## Mus musculus TGF-beta receptor type-1 (Tgfbr1) [Q64729]

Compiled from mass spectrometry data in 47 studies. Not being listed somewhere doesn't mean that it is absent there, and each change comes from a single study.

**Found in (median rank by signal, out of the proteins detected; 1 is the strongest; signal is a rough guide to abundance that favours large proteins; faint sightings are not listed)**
- urine — #590 of 2000 (1 study)
- cerebrospinal fluid — #1200 of 2500 (2 studies, 970 to 1500)
- mast cells — #2000 of 6600 (1 study)
- microglia — #2100 of 6300 (7 studies, 1100 to 3900)
- mini-oocytes — #2200 of 6000 (1 study)
- testis — #3000 of 9600 (2 studies, 250 to 5600)
- pulmonary artery smooth muscle cells — #1500 of 2200 (1 study)
- spinal cord macrophages — #3000 of 8400 (1 study)
- cultured microglia — #3100 of 7000 (1 study)
- osteoclasts — #2300 of 3500 (1 study)
- Hepa 1-6 cells — #3500 of 7800 (1 study)
- spleen — #4000 of 8600 (2 studies, 3900 to 4100)
- thoracic aorta — #3800 of 7900 (1 study)
- head — #3300 of 5800 (1 study)
- Th2 cells — #3900 of 7100 (1 study)
- somites — #4100 of 7500 (1 study)
- anterior presomitic mesoderm — #4200 of 7500 (1 study)
- liver — #4400 of 7800 (2 studies, 4100 to 4600)
- embryo head — #4400 of 7400 (1 study)
- posterior presomitic mesoderm — #4400 of 7400 (1 study)
- spermatocytes — #4500 of 7000 (1 study)
- C2C12 cells — #4700 of 7200 (1 study)
- CD8+ T cells — #5200 of 7700 (1 study)
- bone marrow-derived macrophages — #5200 of 7800 (1 study)
- IMG microglial cells — #5800 of 8300 (1 study)

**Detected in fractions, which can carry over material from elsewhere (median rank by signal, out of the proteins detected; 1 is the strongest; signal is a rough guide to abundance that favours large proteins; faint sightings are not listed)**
- B16-F1 cells, extracellular vesicles — #340 of 1500 (1 study)
- embryonic stem cells, cell surface — #300 of 1000 (1 study)
- B16-F1R2 cells, extracellular vesicles — #380 of 1500 (1 study)
- B16-F10 cells, extracellular vesicles — #390 of 1500 (1 study)

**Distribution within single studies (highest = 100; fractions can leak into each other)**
- microglia 100, cultured microglia 33, BV-2 cells 1
- fractions of neural stem cells: nucleus 100, whole 85, cytosol 38
- fractions of 4T1 cells: small extracellular vesicles 100, motile vesicles 20, blebbisomes 16, large extracellular vesicles 9, down to 2800 g pellet 7

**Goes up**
- membrane fraction of bone marrow cells from INR leukemic mice cultured ex vivo; methyl beta-cyclodextrin (24 h) vs vehicle: 1.5x (n=3)
- primary CD4+ T cells from mice transduced with a Foxk1 vector vs primary CD4+ T cells from mice transduced with an empty vector; FOXK1 overexpression vs empty vector, both activated with CD3/CD28 for 24 h: 1.6x (n=4)
- primary CD4+ T cells from mice transduced with a Foxk1 vector vs primary CD4+ T cells from mice transduced with an empty vector; FOXK1 overexpression vs empty vector, both activated with CD3/CD28 for 48 h: 1.8x (n=4)
- mouse CD8 T cells activated and expanded in culture for 8 days; Dot1l knockout vs wild type: 1.8x (n=4)
- kidney of adult male C57BL/6 mice; sepsis-associated acute kidney injury vs sepsis without kidney injury, both 24 h after LPS: 1.7x (n=6)
- kidney of male mice; ischemia-reperfusion injury vs sham, both on control diet: 1.8x (n=3)
- kidney of male mice; ischemia-reperfusion injury vs sham, both on methionine-deprived diet: 2.2x (n=3)
- cytoplasmic fraction of livers from 3-month-old C57BL/6 mice; hepatocyte-specific Atg7 knockout vs control: 25x
- cytoplasmic fraction of livers from 3-month-old C57BL/6 mice; hepatocyte Atg7 knockout with p62 S351A vs control: 10x
- cultured primary mouse mast cells; IL-4 vs untreated: 1.8x (n=4)
- cultured primary mouse mast cells; IgE and IL-4 vs untreated: 2.1x (n=4)
- cultured primary mouse mast cells; IL-4 and IL-33 vs untreated: 1.9x (n=4)
- cultured primary mouse mast cells; IgE, IL-4 and IL-33 vs untreated: 2x (n=4)
- mouse embryonic fibroblast (MEF) cells; osmotic stress (sucrose 450 mosm/L, 24 h) vs control medium, both Bpgm knockdown: 3.8x (n=5)
- oocyte-like cells (mini-oocytes) induced in culture from mouse embryonic stem cells vs fully grown oocytes collected from ovaries of mice; 4F mini-oocytes (day 21) vs in vivo fully grown oocytes: 5.3x (n=3)
- oocyte-like cells (mini-oocytes) induced in culture from mouse embryonic stem cells vs fully grown oocytes collected from ovaries of mice; 8F mini-oocytes (day 21) vs in vivo fully grown oocytes: 5.6x (n=3)
- MutuDC dendritic cell line from mouse; bafilomycin A1 vs mock: quantified only in BafA1 (n=3)
- serum-free conditioned medium of mouse RAW264.7 macrophage cells; DMXAA (4 h) vs DMSO: 4.5x (n=3)

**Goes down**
- cerebrospinal fluid of 3-month-old C57BL/6J mice; pexidartinib (PLX3397) microglia depletion vs untreated control: 3.6x (n=9)
- mouse EPP2 pancreatic cancer cells with doxycycline-induced Cas9; 50 nM rapamycin (40 h) vs DMSO in Ctu1 knockout cells: 1.7x (n=5)
- immortalized adult-derived mouse microglial (IMG) cells; LPS (24 h) vs untreated, in wild type cells: 1.9x (n=3)
- immortalized adult-derived mouse microglial (IMG) cells; LPS (24 h) vs untreated, in Kdm5b knockout cells: 1.6x (n=3)
- cytoplasmic fraction of livers from 3-month-old C57BL/6 mice; p62 T352A knock-in vs p62 wild type, both with hepatocyte Atg7 knockout: 9.1x
- CD11b-positive microglia isolated from cerebrum of mice; APP NL-G-F knock-in vs wild type, 12 months old: 1.7x (n=3)

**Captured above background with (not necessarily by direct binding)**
- neutravidin pull-downs from mouse J774A.1 macrophage cells; TGM1 pull-down vs control pull-down: quantified only in TGM1 (n=3)
- neutravidin pull-downs from mouse J774A.1 macrophage cells; TGM4 pull-down vs control pull-down: quantified only in TGM4 (n=3)
- anti-HA lysosome immunoprecipitates from mouse Neuro-2a neuroblastoma cells; TMEM192-3xHA anti-HA LysoIP vs untagged background, cells expressing human APOE3: 13x (n=3)
- anti-HA lysosome immunoprecipitates from mouse Neuro-2a neuroblastoma cells; TMEM192-3xHA anti-HA LysoIP vs untagged background, cells expressing human APOE4: 7.4x (n=3)

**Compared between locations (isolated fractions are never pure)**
- extracellular vesicles from mouse 4T1 breast cancer cells; MoVes vs small EVs: 4.5x lower (n=3)
- extracellular vesicles from mouse 4T1 breast cancer cells; MoVes vs large EVs: 1.8x higher (n=3)
- mouse neural stem cells; nucleus vs cytosol: 2.4x higher (n=4)

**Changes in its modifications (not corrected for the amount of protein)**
- T109 O-GalNAc glycosylation (Q64729): submandibular gland of six-month-old male mice; Galnt3 knockout vs wild type: 1.4x lower (n=2)